== Plasma phospholipids in pancreatic ductal adenocarcinoma patients versus healthy adults ==

Plasma from patients with pancreatic ductal adenocarcinoma (PDAC), collected for preoperative blood testing, was compared with plasma from healthy adults at routine health examinations. Phosphatidylcholines, phosphatidylethanolamines, their lyso forms and ether-linked species were measured by targeted LC-MS/MS. The aim was to find blood lipids that could help detect this cancer, which is usually diagnosed late.

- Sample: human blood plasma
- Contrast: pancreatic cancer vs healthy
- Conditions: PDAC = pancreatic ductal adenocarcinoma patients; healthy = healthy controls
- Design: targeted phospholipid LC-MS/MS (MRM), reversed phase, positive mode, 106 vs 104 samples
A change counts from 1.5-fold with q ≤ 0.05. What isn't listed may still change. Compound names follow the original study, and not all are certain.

Of 60 compounds tested, none was higher and 43 lower in “PDAC” than in “healthy”.

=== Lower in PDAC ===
- PE P-18:0_18:2 | 3.6x, 77/85 agree
- PE P-18:0_20:4 | 3.5x, 104/106 agree
- PE P-16:0_20:4 | 3.4x, 87/94 agree
- PE P-18:0_22:6 | 3.1x, 106/106 agree
- LPC 22:6 | 2.9x, 84/106 agree
- PE 20:4 | 2.6x, 105/106 agree
- PE P-18:0_18:1 | 2.5x, 103/106 agree
- LPC 18:3 | 2.5x, 75/94 agree
- LPC 20:2 | 2.4x, 75/98 agree
- LPC 20:3 | 2.4x, 83/106 agree
- PE 22:6 | 2.3x, 94/103 agree
- PC P-40:6 | 2.2x, 103/105 agree
- PE 18:0_18:2 | 2.1x, 102/106 agree
- LPE 18:1 | 2.1x, 95/106 agree
- LPC O-16:1 | 2x, 102/106 agree
- PC P-38:4 | 2x, 102/105 agree
- LPC 18:2 | 2x, 105/105 agree
- PC 36:2 | 1.9x, 104/105 agree
- PC 28:0 | 1.9x, 97/106 agree
- LPE 18:0 | 1.9x, 89/106 agree
- PC 38:6 | 1.9x, 104/105 agree
- PC 32:2 | 1.8x, 102/105 agree
- PC 34:2 | 1.8x, 104/105 agree
- LPE O-18:0 | 1.8x, 91/106 agree
- PC 36:0 | 1.8x, 101/106 agree
- LPE 17:1 | 1.8x, 87/105 agree
- PC 38:4 | 1.8x, 104/105 agree
- PC 36:4 | 1.8x, 102/105 agree
- LPC 18:0 | 1.7x, 102/105 agree
- PAF C-18 | 1.7x, 101/106 agree
- PE 16:1 | 1.7x, 89/106 agree
- LPC O-18:1 | 1.7x, 97/106 agree
- LPE 16:0 | 1.7x, 88/106 agree
- PC 40:6 | 1.7x, 102/105 agree
- PE 18:0_20:4 | 1.7x, 96/106 agree
- PE 18:0_18:1 | 1.7x, 92/106 agree
- PE 18:0_22:6 | 1.7x, 89/106 agree
- PC P-36:1 | 1.7x, 103/106 agree
- PC 34:0 | 1.6x, 103/105 agree
- PE 18:1 | 1.6x, 86/106 agree
- LPE 14:0 | 1.6x, 68/89 agree
- PC 30:0 | 1.5x, 95/105 agree
- LPC 18:1 | 1.5x, 104/105 agree

Ethanolamine plasmalogens (PE P-18:0 and P-16:0 species with 18:2, 20:4 or 22:6 chains) show the largest drops, followed by polyunsaturated lysophosphatidylcholines such as LPC 22:6, 18:3 and 20:3. Most abundant diacyl PCs are also lower, though less so. Patients and controls were sampled in different clinical settings, so nutrition, fasting and cancer-associated weight loss may contribute alongside the tumour itself.